Sus scrofa AKAP17A (A-kinase anchoring protein 17A) [A0A5G2R508]

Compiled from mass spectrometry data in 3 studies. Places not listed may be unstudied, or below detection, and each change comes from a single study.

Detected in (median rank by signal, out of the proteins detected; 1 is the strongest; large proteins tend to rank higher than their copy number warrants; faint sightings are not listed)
  granulosa cells | #1800 of 3100 (1 study)
  pancreas | #3000 of 6900 (1 study)
  pancreatic ductal organoids | #4700 of 8300 (1 study)